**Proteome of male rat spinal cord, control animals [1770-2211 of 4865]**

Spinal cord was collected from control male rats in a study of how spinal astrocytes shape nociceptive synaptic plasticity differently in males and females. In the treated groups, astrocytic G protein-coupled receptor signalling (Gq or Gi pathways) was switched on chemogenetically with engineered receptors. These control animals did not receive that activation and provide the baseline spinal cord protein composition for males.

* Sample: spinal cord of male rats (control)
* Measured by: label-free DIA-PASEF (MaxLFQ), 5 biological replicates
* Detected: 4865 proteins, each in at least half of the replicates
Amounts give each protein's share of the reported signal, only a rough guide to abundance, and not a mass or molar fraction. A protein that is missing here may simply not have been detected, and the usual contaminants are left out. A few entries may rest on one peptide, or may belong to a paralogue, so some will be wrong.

Rank,Symbol,Description,Amount (ppm),Found in
1770,Asns,Asparagine synthetase [glutamine-hydrolyzing],73,5/5
1771,Ak2,"Adenylate kinase 2, mitochondrial",73,5/5
1772,Cpne9,Copine-9,73,5/5
1773,Ufd1,Ubiquitin recognition factor in ER-associated degradation protein 1,73,5/5
1774,Pitpnb,Phosphatidylinositol transfer protein beta isoform,73,5/5
1775,Pecr,Peroxisomal trans-2-enoyl-CoA reductase,72,5/5
1776,Atp6ap2,Renin receptor,72,5/5
1777,Fubp1,Far upstream element-binding protein 1,72,5/5
1778,Srsf9,Serine/arginine-rich splicing factor 9,72,5/5
1779,Triqk,Triple QxxK/R motif-containing protein,72,4/5
1780,Dmd/Utrn,Dystrophin,72,5/5
1781,Lcmt1,Leucine carboxyl methyltransferase 1,72,5/5
1782,Inpp5a,Inositol polyphosphate-5-phosphatase A,72,5/5
1783,Rpl29,Large ribosomal subunit protein eL29,72,5/5
1784,Rasgrf1,Ras-specific guanine nucleotide-releasing factor 1,72,5/5
1785,Prkcd,Protein kinase C delta type,72,5/5
1786,Tmem41b,Transmembrane protein 41B,72,5/5
1787,Rapgef4,Rap guanine nucleotide exchange factor 4,72,5/5
1788,Olfm3,Noelin-3,72,5/5
1789,Vps4a,Vacuolar protein sorting-associated protein 4A,72,5/5
1790,Anxa8,Annexin A8,72,5/5
1791,Abhd14b,Putative protein-lysine deacylase ABHD14B,72,5/5
1792,Wnk1,Serine/threonine-protein kinase WNK1,72,5/5
1793,Ppp2r2d,Serine/threonine-protein phosphatase 2A 55 kDa regulatory subunit B delta isoform,72,5/5
1794,Tpm2/Tpm4,Tropomyosin beta chain,72,5/5
1795,Cdv3,Protein CDV3 homolog,72,5/5
1796,Mrpl37,Large ribosomal subunit protein mL37,72,5/5
1797,Anks1b,Ankyrin repeat and sterile alpha motif domain-containing protein 1B,72,5/5
1798,Hcn1/Hcn2/Hcn3/…,Potassium/sodium hyperpolarization-activated cyclic nucleotide-gated channel 1,71,5/5
1799,Huwe1,E3 ubiquitin-protein ligase HUWE1,71,5/5
1800,Ebf1,Transcription factor COE1,71,5/5
1801,Copg2,Coatomer subunit gamma-2,71,5/5
1802,Nudt2,Bis(5'-nucleosyl)-tetraphosphatase [asymmetrical],71,5/5
1803,Tgm2,Protein-glutamine gamma-glutamyltransferase 2,71,5/5
1804,Sdf4,45 kDa calcium-binding protein,71,5/5
1805,Kcnj16,Inward rectifier potassium channel 16,71,5/5
1806,Abcb7,"Iron-sulfur clusters transporter ABCB7, mitochondrial",71,5/5
1807,Syt17,Synaptotagmin-17,70,5/5
1808,Czib,CXXC motif containing zinc binding protein,70,5/5
1809,Nexn,Nexilin,70,5/5
1810,Glrb,Glycine receptor subunit beta,70,5/5
1811,Zng1,Zinc-regulated GTPase metalloprotein activator 1,70,5/5
1812,Calu,Calumenin,70,5/5
1813,Spcs3,Signal peptidase complex subunit 3,70,5/5
1814,Chmp5,Charged multivesicular body protein 5,70,5/5
1815,Capn5,Calpain-5,70,5/5
1816,Cd151,CD151 antigen,70,5/5
1817,Zw10,Centromere/kinetochore protein zw10 homolog,70,5/5
1818,Atp9b,Probable phospholipid-transporting ATPase IIB,70,5/5
1819,Thtpa,Thiamine-triphosphatase,70,5/5
1820,Araf,Serine/threonine-protein kinase A-Raf,70,5/5
1821,Serpine2,Glia-derived nexin,70,5/5
1822,Ptprf/Ptprs,Receptor-type tyrosine-protein phosphatase F,70,5/5
1823,Atcay,Caytaxin,70,5/5
1824,Ostc,Oligosaccharyltransferase complex subunit OSTC,70,5/5
1825,Armcx3,Armadillo repeat-containing X-linked protein 3,70,5/5
1826,Arl1,ADP-ribosylation factor-like protein 1,70,5/5
1827,Tmem126a,Transmembrane protein 126A,69,5/5
1828,Selenot,Thioredoxin reductase-like selenoprotein T,69,5/5
1829,Kcnc1,Voltage-gated potassium channel KCNC1,69,5/5
1830,Acadsb,"Short/branched chain specific acyl-CoA dehydrogenase, mitochondrial",69,5/5
1831,Kpna1/Kpna5,Importin subunit alpha-5,69,5/5
1832,Plscr3,Phospholipid scramblase 3,69,5/5
1833,Dkc1,H/ACA ribonucleoprotein complex subunit DKC1,69,5/5
1834,Ca1,Carbonic anhydrase 1,69,5/5
1835,Zfand2b,AN1-type zinc finger protein 2B,69,5/5
1836,Tsnax,Translin-associated protein X,69,5/5
1837,Gnl1,Guanine nucleotide-binding protein-like 1,69,5/5
1838,S1pr5,Sphingosine 1-phosphate receptor 5,69,5/5
1839,Mrps26,Small ribosomal subunit protein mS26,69,5/5
1840,Csnk1a1,Casein kinase I isoform alpha,69,5/5
1841,Mapk9,Mitogen-activated protein kinase 9,69,5/5
1842,Rab28,Ras-related protein Rab-28,69,5/5
1843,Atp6ap1,V-type proton ATPase subunit S1,69,5/5
1844,Dnajc3,DnaJ homolog subfamily C member 3,69,5/5
1845,Ubxn4,UBX domain-containing protein 4,68,5/5
1846,Eif5b,Eukaryotic translation initiation factor 5B,68,5/5
1847,Anpep,Aminopeptidase N,68,5/5
1848,Nf1,Neurofibromin,68,5/5
1849,Dhx30,ATP-dependent RNA helicase DHX30,68,5/5
1850,Tbc1d12,TBC1 domain family member 12,68,5/5
1851,Gjb1,Gap junction beta-1 protein,68,5/5
1852,Pik3r3,Phosphatidylinositol 3-kinase regulatory subunit gamma,68,5/5
1853,Nln,"Neurolysin, mitochondrial",68,5/5
1854,Acbd5,Acyl-CoA-binding domain-containing protein 5,68,5/5
1855,Atl3,Atlastin-3,68,5/5
1856,Gosr2,Golgi SNAP receptor complex member 2,67,5/5
1857,Mme,Neprilysin,67,5/5
1858,Nit1,Deaminated glutathione amidase,67,5/5
1859,Edc4,Enhancer of mRNA-decapping protein 4,67,5/5
1860,Pomgnt2,"Protein O-linked-mannose beta-1,4-N-acetylglucosaminyltransferase 2",67,5/5
1861,Homer1,Homer protein homolog 1,67,5/5
1862,Fa2h,Fatty acid 2-hydroxylase,67,5/5
1863,Cirbp,Cold-inducible RNA-binding protein,67,5/5
1864,Bckdhb,"2-oxoisovalerate dehydrogenase subunit beta, mitochondrial",67,5/5
1865,Slc6a7,Sodium-dependent proline transporter,67,5/5
1866,Farsa,Phenylalanine--tRNA ligase alpha subunit,67,5/5
1867,Nrxn1,,67,5/5
1868,Sdcbp,Syntenin-1,67,5/5
1869,Rgs3,Regulator of G-protein signaling 3,66,5/5
1870,Mff,Mitochondrial fission factor,66,5/5
1871,Ampd3,AMP deaminase 3,66,5/5
1872,Slc25a51,Mitochondrial nicotinamide adenine dinucleotide transporter SLC25A51,66,5/5
1873,Csad,Cysteine sulfinic acid decarboxylase,66,5/5
1874,Cybc1,Cytochrome b-245 chaperone 1,66,5/5
1875,Hmgcr,3-hydroxy-3-methylglutaryl-coenzyme A reductase,66,5/5
1876,Gabra3,Gamma-aminobutyric acid receptor subunit alpha-3,66,5/5
1877,Pde1c,"Dual specificity calcium/calmodulin-dependent 3',5'-cyclic nucleotide phosphodiesterase 1C",66,5/5
1878,Scarb2,Lysosome membrane protein 2,66,5/5
1879,Pcp4,Calmodulin regulator protein PCP4,66,5/5
1880,Necab2,N-terminal EF-hand calcium-binding protein 2,66,5/5
1881,Far1,Fatty acyl-CoA reductase 1,66,5/5
1882,Vwa7,von Willebrand factor A domain-containing protein 7,66,5/5
1883,Afdn,Afadin,66,5/5
1884,Pdp1,"[Pyruvate dehydrogenase [acetyl-transferring]]-phosphatase 1, mitochondrial",66,5/5
1885,Tpr,Nucleoprotein TPR,65,5/5
1886,Adgrb1,Adhesion G protein-coupled receptor B1,65,5/5
1887,Tbrg4,FAST kinase domain-containing protein 4,65,5/5
1888,Serinc1,Serine incorporator 1,65,5/5
1889,Fntb,Protein farnesyltransferase subunit beta,65,5/5
1890,Dlgap4,Disks large-associated protein 4,65,5/5
1891,Anxa4,Annexin A4,65,5/5
1892,Arfgap3,ADP-ribosylation factor GTPase-activating protein 3,65,5/5
1893,Cntfr,Ciliary neurotrophic factor receptor subunit alpha,65,5/5
1894,Fignl1/Vps4a,Fidgetin-like protein 1,65,5/5
1895,Taco1,Translational activator of cytochrome c oxidase 1,65,5/5
1896,Hdac1,Histone deacetylase 1,65,5/5
1897,Becn1,Beclin-1,65,5/5
1898,Nudcd2,NudC domain-containing protein 2,65,5/5
1899,Numbl,Numb-like protein,65,5/5
1900,Tdp2,Tyrosyl-DNA phosphodiesterase 2,65,5/5
1901,Il1rap,Interleukin-1 receptor accessory protein,64,5/5
1902,Sord,Sorbitol dehydrogenase,64,5/5
1903,Coq5,"2-methoxy-6-polyprenyl-1,4-benzoquinol methylase, mitochondrial",64,5/5
1904,Cryl1,Lambda-crystallin homolog,64,5/5
1905,Vti1a,Vesicle transport through interaction with t-SNAREs homolog 1A,64,5/5
1906,Dgkq,Diacylglycerol kinase theta,64,5/5
1907,Plcb3,"1-phosphatidylinositol 4,5-bisphosphate phosphodiesterase beta-3",64,5/5
1908,Hmgb2,High mobility group protein B2,64,5/5
1909,Hdgfl2,Hepatoma-derived growth factor-related protein 2,64,5/5
1910,Gprasp1,G-protein coupled receptor-associated sorting protein 1,64,5/5
1911,Lrrfip1/Lrrfip2,Leucine-rich repeat flightless-interacting protein 1,64,5/5
1912,Arhgap35,Rho GTPase-activating protein 35,64,5/5
1913,Wdr44,WD repeat-containing protein 44,64,5/5
1914,Strn3,Striatin-3,64,5/5
1915,Insr,Insulin receptor,64,5/5
1916,Asap1,"Arf-GAP with SH3 domain, ANK repeat and PH domain-containing protein 1",63,5/5
1917,Yes1,Tyrosine-protein kinase Yes,63,5/5
1918,Prkag1,5'-AMP-activated protein kinase subunit gamma-1,63,5/5
1919,Aldh1a2/Aldh1b1,Retinal dehydrogenase 2,63,5/5
1920,Cyth1/Cyth2/Cyth3,Cytohesin-1,63,5/5
1921,Arfgef2,Brefeldin A-inhibited guanine nucleotide-exchange protein 2,63,5/5
1922,Tmem132a,Transmembrane protein 132A,63,5/5
1923,Pbxip1,Pre-B-cell leukemia transcription factor-interacting protein 1,63,5/5
1924,Sarnp,SAP domain-containing ribonucleoprotein,63,5/5
1925,Tsfm,"Elongation factor Ts, mitochondrial",63,5/5
1926,Necab1,N-terminal EF-hand calcium-binding protein 1,63,5/5
1927,Nt5e,5'-nucleotidase,63,5/5
1928,Grm7,Metabotropic glutamate receptor 7,63,5/5
1929,Luzp1,Leucine zipper protein 1,63,5/5
1930,Gsta6,Glutathione S-transferase A6,63,5/5
1931,Slc22a17,Solute carrier family 22 member 17,63,5/5
1932,Wipi2,WD repeat domain phosphoinositide-interacting protein 2,63,5/5
1933,Timm21,Mitochondrial import inner membrane translocase subunit Tim21,63,5/5
1934,Ptp4a1/Ptp4a2,Protein tyrosine phosphatase type IVA 1,63,5/5
1935,Spr,Sepiapterin reductase,63,5/5
1936,Tfam,"Transcription factor A, mitochondrial",63,5/5
1937,Stmn2,Stathmin-2,63,5/5
1938,Sigmar1,Sigma non-opioid intracellular receptor 1,63,5/5
1939,Hbs1l,HBS1-like protein,62,5/5
1940,Atg9a,Autophagy-related protein 9A,62,5/5
1941,Stat5a/Stat5b,Signal transducer and activator of transcription 5A,62,5/5
1942,Clvs1/Clvs2,Clavesin-1,62,5/5
1943,Ripor1/Sptbn2,Rho family-interacting cell polarization regulator 1,62,5/5
1944,Macrod1,ADP-ribose glycohydrolase MACROD1,62,5/5
1945,Mrps15,Small ribosomal subunit protein uS15m,62,5/5
1946,Nup107,Nuclear pore complex protein Nup107,62,5/5
1947,Enpp5,Ectonucleotide pyrophosphatase/phosphodiesterase family member 5,62,5/5
1948,Trpv1,Transient receptor potential cation channel subfamily V member 1,62,5/5
1949,Ide,Insulin-degrading enzyme,62,5/5
1950,Vps50,Syndetin,62,5/5
1951,Abca2,ATP-binding cassette sub-family A member 2,61,5/5
1952,Abhd10,"Palmitoyl-protein thioesterase ABHD10, mitochondrial",61,5/5
1953,Ubxn1,UBX domain-containing protein 1,61,5/5
1954,Smc3,Structural maintenance of chromosomes protein 3,61,5/5
1955,Ufc1,Ubiquitin-fold modifier-conjugating enzyme 1,61,5/5
1956,Bax,Apoptosis regulator BAX,61,5/5
1957,Mmgt1,ER membrane protein complex subunit 5,61,5/5
1958,Gabrb3,Gamma-aminobutyric acid receptor subunit beta-3,61,5/5
1959,Lysmd1,LysM and putative peptidoglycan-binding domain-containing protein 1,61,5/5
1960,Svip,Small VCP/p97-interacting protein,61,5/5
1961,Stx6,Syntaxin-6,61,5/5
1962,Naga,Alpha-N-acetylgalactosaminidase,61,5/5
1963,Hsd17b8,(3R)-3-hydroxyacyl-CoA dehydrogenase,61,5/5
1964,Rbms1,"RNA-binding motif, single-stranded-interacting protein 1",61,5/5
1965,Pelo,Protein pelota homolog,61,5/5
1966,Kcnt1,Potassium channel subfamily T member 1,61,5/5
1967,Plcd1,"1-phosphatidylinositol 4,5-bisphosphate phosphodiesterase delta-1",60,5/5
1968,Nedd8,Ubiquitin-like protein NEDD8,60,5/5
1969,Slc12a1,Solute carrier family 12 member 1,60,5/5
1970,Dcps,m7GpppX diphosphatase,60,5/5
1971,Dhcr24,Delta(24)-sterol reductase,60,5/5
1972,Abcd2,ATP-binding cassette sub-family D member 2,60,5/5
1973,Aplp2/App,Amyloid beta precursor like protein 2,60,5/5
1974,Hmgn2,Non-histone chromosomal protein HMG-17,60,5/5
1975,Mark2,Serine/threonine-protein kinase MARK2,60,5/5
1976,Slk,STE20-like serine/threonine-protein kinase,60,5/5
1977,Armc9,LisH domain-containing protein ARMC9,60,5/5
1978,Prkce,Protein kinase C epsilon type,60,5/5
1979,Jagn1,Protein jagunal homolog 1,60,5/5
1980,Slc22a23,Solute carrier family 22 member 23,60,5/5
1981,Pgm5,Phosphoglucomutase-like protein 5,60,5/5
1982,Pi4k2a,Phosphatidylinositol 4-kinase type 2-alpha,60,5/5
1983,Ptpmt1,Phosphatidylglycerophosphatase and protein-tyrosine phosphatase 1,60,5/5
1984,Fxyd2,Sodium/potassium-transporting ATPase subunit gamma,60,5/5
1985,Arhgef6/Arhgef7,Rho guanine nucleotide exchange factor 6,60,5/5
1986,Suox,"Sulfite oxidase, mitochondrial",60,5/5
1987,Tbce,Tubulin-specific chaperone E,60,5/5
1988,Scn2a,Sodium channel protein type 2 subunit alpha,60,5/5
1989,Ass1,Argininosuccinate synthase,60,5/5
1990,Elp2,Elongator complex protein 2,60,5/5
1991,Fnta,Protein farnesyltransferase/geranylgeranyltransferase type-1 subunit alpha,59,5/5
1992,Wasl,Actin nucleation-promoting factor WASL,59,5/5
1993,Lgr5,Leucine-rich repeat-containing G-protein coupled receptor 5,59,3/5
1994,Ryr2,Ryanodine receptor 2,59,5/5
1995,Gsta4,Glutathione S-transferase alpha-4,59,5/5
1996,Slc8a3,Sodium/calcium exchanger 3,59,5/5
1997,Gpld1,Phosphatidylinositol-glycan-specific phospholipase D,59,5/5
1998,Cryz,Quinone oxidoreductase,59,5/5
1999,Cpsf7,Cleavage and polyadenylation specificity factor subunit 7,59,5/5
2000,Ehd2/Ehd3,EH domain-containing protein 2,59,5/5
2001,Itfg1,T-cell immunomodulatory protein,59,5/5
2002,Ppp1r2,Protein phosphatase inhibitor 2,59,5/5
2003,Rabep1,Rab GTPase-binding effector protein 1,59,5/5
2004,Naxd,ATP-dependent (S)-NAD(P)H-hydrate dehydratase,59,5/5
2005,Nmral1,NmrA-like family domain-containing protein 1,58,5/5
2006,Snu13,NHP2-like protein 1,58,5/5
2007,Zdhhc17,Palmitoyltransferase ZDHHC17,58,5/5
2008,Lman1,Protein ERGIC-53,58,5/5
2009,Trappc4,Trafficking protein particle complex subunit 4,58,5/5
2010,Cc2d1b,Coiled-coil and C2 domain-containing protein 1B,58,5/5
2011,Chmp3,Charged multivesicular body protein 3,58,5/5
2012,Gpc1,Glypican-1,58,5/5
2013,Gucy1a2,Guanylate cyclase soluble subunit alpha-2,58,5/5
2014,Doc2a/Doc2b/Rph3a,Double C2-like domain-containing protein alpha,58,5/5
2015,Smc1a,Structural maintenance of chromosomes protein 1A,58,5/5
2016,Ppp6c,Serine/threonine-protein phosphatase 6 catalytic subunit,58,5/5
2017,Scn1a/Scn2a/Scn3a,Sodium channel protein type 1 subunit alpha,58,5/5
2018,Cdc42bpb,Serine/threonine-protein kinase MRCK beta,58,5/5
2019,Glrx,Glutaredoxin-1,58,5/5
2020,Syt11,Synaptotagmin-11,58,5/5
2021,Nenf,Neudesin,58,5/5
2022,Oscp1,Protein OSCP1,57,5/5
2023,Cacna1e,Voltage-dependent R-type calcium channel subunit alpha-1E,57,5/5
2024,Akap2,A-kinase anchor protein 2,57,5/5
2025,Scn8a,Sodium channel protein type 8 subunit alpha,57,5/5
2026,Acap2,"Arf-GAP with coiled-coil, ANK repeat and PH domain-containing protein 2",57,5/5
2027,Aga,N(4)-(Beta-N-acetylglucosaminyl)-L-asparaginase,57,5/5
2028,Sparcl1,SPARC-like protein 1,57,5/5
2029,Rnmt,mRNA cap guanine-N(7) methyltransferase,57,5/5
2030,Ssr3,Translocon-associated protein subunit gamma,57,5/5
2031,Tbca,Tubulin-specific chaperone A,57,5/5
2032,Nolc1,Nucleolar and coiled-body phosphoprotein 1,57,5/5
2033,Ppif,"Peptidyl-prolyl cis-trans isomerase F, mitochondrial",57,5/5
2034,Bpnt2,"Golgi-resident adenosine 3',5'-bisphosphate 3'-phosphatase",57,5/5
2035,Sgms2,Phosphatidylcholine:ceramide cholinephosphotransferase 2,57,4/5
2036,Pik3r4,Phosphoinositide 3-kinase regulatory subunit 4,57,5/5
2037,Kyat3,Kynurenine--oxoglutarate transaminase 3,57,5/5
2038,Isca1,"Iron-sulfur cluster assembly 1 homolog, mitochondrial",56,5/5
2039,Fbxo6,F-box only protein 6,56,5/5
2040,Rbm8a,RNA-binding protein 8A,56,5/5
2041,Nisch,Nischarin,56,5/5
2042,Tsc2,Tuberin,56,5/5
2043,Map2k2,Dual specificity mitogen-activated protein kinase kinase 2,56,5/5
2044,Ache,Acetylcholinesterase,56,5/5
2045,Atat1,Alpha-tubulin N-acetyltransferase 1,56,5/5
2046,Tdrd7,Tudor domain-containing protein 7,56,5/5
2047,Hmga1,High mobility group protein HMG-I/HMG-Y,56,5/5
2048,Stim1,Stromal interaction molecule 1,56,5/5
2049,Spata2,Spermatogenesis-associated protein 2,56,5/5
2050,Epn2,Epsin-2,56,5/5
2051,Hsd17b11,Estradiol 17-beta-dehydrogenase 11,56,5/5
2052,Chgb,Secretogranin-1,56,5/5
2053,Mtor,Serine/threonine-protein kinase mTOR,56,5/5
2054,Fgr/Fyn/Yes1,Tyrosine-protein kinase Fgr,56,5/5
2055,Rnf123,E3 ubiquitin-protein ligase RNF123,56,5/5
2056,Mogs,Mannosyl-oligosaccharide glucosidase,56,5/5
2057,Abcb9,ABC-type oligopeptide transporter ABCB9,56,5/5
2058,Pih1d1,PIH1 domain-containing protein 1,55,5/5
2059,Pygl,"Glycogen phosphorylase, liver form",55,5/5
2060,Atg12,Ubiquitin-like protein ATG12,55,5/5
2061,Ctps2,CTP synthase 2,55,5/5
2062,Gria3,Glutamate receptor 3,55,5/5
2063,Ntrk2,BDNF/NT-3 growth factors receptor,55,5/5
2064,Mrps7,Small ribosomal subunit protein uS7m,55,5/5
2065,Mvp,Major vault protein,55,5/5
2066,Dhrs4,Dehydrogenase/reductase SDR family member 4,55,5/5
2067,Mavs,Mitochondrial antiviral-signaling protein,55,5/5
2068,Tmem109,Voltage-gated monoatomic cation channel TMEM109,55,5/5
2069,Tp53i11,Tumor protein p53-inducible protein 11,55,5/5
2070,Trappc1,Trafficking protein particle complex subunit 1,55,5/5
2071,Degs1,Sphingolipid delta(4)-desaturase DES1,55,5/5
2072,Bace1,Beta-secretase 1,55,5/5
2073,Uba3,NEDD8-activating enzyme E1 catalytic subunit,55,5/5
2074,Fgf1,Fibroblast growth factor 1,55,5/5
2075,Arhgap17/Arhgap44,Rho GTPase-activating protein 17,55,5/5
2076,Smpd3,Sphingomyelin phosphodiesterase 3,55,5/5
2077,Ciapin1,Anamorsin,55,5/5
2078,Plcg1,"1-phosphatidylinositol 4,5-bisphosphate phosphodiesterase gamma-1",54,5/5
2079,Arr3,Arrestin-C,54,5/5
2080,Srp54,Signal recognition particle subunit SRP54,54,5/5
2081,Fxn,"Frataxin, mitochondrial",54,5/5
2082,Mt-cyb,Cytochrome b,54,5/5
2083,Chga,Chromogranin-A,54,5/5
2084,Rps27l,Small ribosomal subunit protein eS27-like,54,5/5
2085,Stau2,Double-stranded RNA-binding protein Staufen homolog 2,54,5/5
2086,Pank4,4'-phosphopantetheine phosphatase,54,5/5
2087,Cygb,Cytoglobin,54,5/5
2088,RT1-Aw2,"Class I histocompatibility antigen, Non-RT1.A alpha-1 chain",54,5/5
2089,Nploc4,Nuclear protein localization protein 4 homolog,54,5/5
2090,Erap1,Endoplasmic reticulum aminopeptidase 1,54,5/5
2091,Dhtkd1,2-oxoadipate dehydrogenase complex component E1,54,5/5
2092,Gmppa,Mannose-1-phosphate guanylyltransferase regulatory subunit alpha,54,5/5
2093,Rtkn,Rhotekin,54,5/5
2094,Vps33a,Vacuolar protein sorting-associated protein 33A,53,5/5
2095,Calcrl,Calcitonin gene-related peptide type 1 receptor,53,5/5
2096,Mlycd,"Malonyl-CoA decarboxylase, mitochondrial",53,5/5
2097,Agrn,Agrin,53,5/5
2098,Akt1/Akt2/Akt3,RAC-alpha serine/threonine-protein kinase,53,5/5
2099,Dlg3,Disks large homolog 3,53,5/5
2100,Pdpk1,3-phosphoinositide-dependent protein kinase 1,53,5/5
2101,Micu3,"Calcium uptake protein 3, mitochondrial",53,5/5
2102,Aarsd1,Alanyl-tRNA editing protein Aarsd1,53,5/5
2103,Magi3,"Membrane-associated guanylate kinase, WW and PDZ domain-containing protein 3",53,5/5
2104,Arglu1,Arginine and glutamate-rich protein 1,53,5/5
2105,Unc13c,Protein unc-13 homolog C,53,5/5
2106,Cacnb4,Voltage-dependent L-type calcium channel subunit beta-4,53,5/5
2107,Sqstm1,Sequestosome-1,53,5/5
2108,Nos1,Nitric oxide synthase 1,53,5/5
2109,Ccdc93,Coiled-coil domain-containing protein 93,52,5/5
2110,Gipc1,PDZ domain-containing protein GIPC1,52,5/5
2111,Psmb10,Proteasome subunit beta type-10,52,5/5
2112,Arpc1b,Actin-related protein 2/3 complex subunit 1B,52,5/5
2113,Prrc2a,Protein PRRC2A,52,5/5
2114,Nras,GTPase NRas,52,5/5
2115,Chrm3,Muscarinic acetylcholine receptor M3,52,5/5
2116,Lrrc8a,Volume-regulated anion channel subunit LRRC8A,52,5/5
2117,Abca5,Cholesterol transporter ABCA5,52,5/5
2118,Ube2z,Ubiquitin-conjugating enzyme E2 Z,52,5/5
2119,Ube2d1,Ubiquitin-conjugating enzyme E2 D1,52,5/5
2120,Lmf2,Lipase maturation factor 2,52,5/5
2121,Ube2g1,Ubiquitin-conjugating enzyme E2 G1,52,5/5
2122,Cpd,Carboxypeptidase D,52,5/5
2123,Sumo1,Small ubiquitin-related modifier 1,52,5/5
2124,Gys1/Gys2,"Glycogen [starch] synthase, muscle",52,5/5
2125,Ubtd1,Ubiquitin domain-containing protein 1,52,5/5
2126,Manba,Beta-mannosidase,52,5/5
2127,Snx17,Sorting nexin-17,52,5/5
2128,Ppef1,Serine/threonine-protein phosphatase with EF-hands 1,52,5/5
2129,Gucy1b1,Guanylate cyclase soluble subunit beta-1,52,5/5
2130,Shfl,Shiftless antiviral inhibitor of ribosomal frameshifting protein homolog,52,5/5
2131,Snap29,Synaptosomal-associated protein 29,52,5/5
2132,Mybbp1a,Myb-binding protein 1A,52,5/5
2133,Chd8,Chromodomain-helicase-DNA-binding protein 8,52,5/5
2134,Syt6,Synaptotagmin-6,52,5/5
2135,Spryd4,SPRY domain-containing protein 4,52,5/5
2136,Katnal1,Katanin p60 ATPase-containing subunit A-like 1,52,5/5
2137,Eif2b5,Translation initiation factor eIF2B subunit epsilon,51,5/5
2138,Vps28,Vacuolar protein sorting-associated protein 28 homolog,51,5/5
2139,Cpped1,Serine/threonine-protein phosphatase CPPED1,51,5/5
2140,Plppr3,Phospholipid phosphatase-related protein type 3,51,5/5
2141,Mta1,Metastasis-associated protein MTA1,51,5/5
2142,Ldlrap1,Low density lipoprotein receptor adapter protein 1,51,5/5
2143,Tmed5,Transmembrane emp24 domain-containing protein 5,51,5/5
2144,Exoc2,Exocyst complex component 2,51,5/5
2145,Setd3,Actin-histidine N-methyltransferase,51,5/5
2146,Ppfia4,Liprin-alpha-4,51,5/5
2147,Itgb4,Integrin beta-4,51,5/5
2148,Cttnbp2,Cortactin-binding protein 2,51,5/5
2149,Gale,UDP-glucose 4-epimerase,51,5/5
2150,Pfdn2,Prefoldin subunit 2,51,5/5
2151,Matk,Megakaryocyte-associated tyrosine-protein kinase,51,5/5
2152,Grin1,"Glutamate receptor ionotropic, NMDA 1",51,5/5
2153,Nop58,Nucleolar protein 58,51,5/5
2154,Chek1,Serine/threonine-protein kinase Chk1,51,5/5
2155,Sel1l,Protein sel-1 homolog 1,51,5/5
2156,Ankrd16,Ankyrin repeat domain-containing protein 16,51,5/5
2157,Limd2,LIM domain-containing protein 2,51,5/5
2158,Cacna2d3,Voltage-dependent calcium channel subunit alpha-2/delta-3,51,5/5
2159,Sipa1l2,Signal-induced proliferation-associated 1-like protein 2,51,5/5
2160,Sh3gl3,Endophilin-A3,51,5/5
2161,Cytip/Snx27,Cytohesin-interacting protein,51,5/5
2162,Mrpl24,Large ribosomal subunit protein uL24m,51,5/5
2163,Fgb,Fibrinogen beta chain,51,5/5
2164,Ptpra,Receptor-type tyrosine-protein phosphatase alpha,51,5/5
2165,Zfr,Zinc finger RNA-binding protein,51,5/5
2166,Abcf1,ATP-binding cassette sub-family F member 1,51,5/5
2167,Mark3,MAP/microtubule affinity-regulating kinase 3,51,5/5
2168,Stmn3,Stathmin-3,50,5/5
2169,Emd,Emerin,50,5/5
2170,Mrpl9,Large ribosomal subunit protein bL9m,50,5/5
2171,Trpv2,Transient receptor potential cation channel subfamily V member 2,50,5/5
2172,Cpq,Carboxypeptidase Q,50,5/5
2173,Cald1,Non-muscle caldesmon,50,5/5
2174,Adgrl2,Adhesion G protein-coupled receptor L2,50,5/5
2175,Itm2c,Integral membrane protein 2C,50,5/5
2176,Top1,DNA topoisomerase 1,50,5/5
2177,Krt8,"Keratin, type II cytoskeletal 8",50,4/5
2178,Cog6,Conserved oligomeric Golgi complex subunit 6,50,5/5
2179,Tomm40l,Mitochondrial import receptor subunit TOM40B,50,5/5
2180,Syt3,Synaptotagmin-3,50,5/5
2181,Ctsl,Procathepsin L,50,5/5
2182,Spryd7,SPRY domain-containing protein 7,50,5/5
2183,Inppl1,"Phosphatidylinositol 3,4,5-trisphosphate 5-phosphatase 2",50,5/5
2184,Capn1,Calpain-1 catalytic subunit,50,5/5
2185,Mpp3,MAGUK p55 subfamily member 3,50,5/5
2186,Ccdc141,Coiled-coil domain-containing protein 141,50,5/5
2187,Rbmxl1/Rbmxrtl,"RNA binding motif protein, X-linked-like-1",50,5/5
2188,Tram1,Translocating chain-associated membrane protein 1,49,5/5
2189,Lin7b,Protein lin-7 homolog B,49,5/5
2190,Fars2,"Phenylalanine--tRNA ligase, mitochondrial",49,5/5
2191,Tm9sf4,Transmembrane 9 superfamily member 4,49,5/5
2192,Vps36,Vacuolar protein-sorting-associated protein 36,49,5/5
2193,Ccdc50,Coiled-coil domain-containing protein 50,49,5/5
2194,Man2c1,Alpha-mannosidase 2C1,49,5/5
2195,Cdk12,Cyclin-dependent kinase 12,49,5/5
2196,Ndufaf3,NADH dehydrogenase [ubiquinone] 1 alpha subcomplex assembly factor 3,49,5/5
2197,Fgg,Fibrinogen gamma chain,49,5/5
2198,Ago2,Protein argonaute-2,49,5/5
2199,Olfm1,Noelin,49,5/5
2200,Txn2,"Thioredoxin, mitochondrial",49,5/5
2201,Atrn,Attractin,49,5/5
2202,Top2a,DNA topoisomerase 2-alpha,49,5/5
2203,Tmco1,Calcium load-activated calcium channel,48,5/5
2204,Clybl,"Citramalyl-CoA lyase, mitochondrial",48,5/5
2205,Ptdss2,Phosphatidylserine synthase 2,48,5/5
2206,Cast,Calpastatin,48,5/5
2207,Rab19,Ras-related protein Rab-19,48,4/5
2208,Coro6,Coronin-6,48,5/5
2209,Slc39a7,Zinc transporter SLC39A7,48,5/5
2210,Ubl3,Ubiquitin-like protein 3,48,5/5
2211,Camk4,Calcium/calmodulin-dependent protein kinase type IV,48,5/5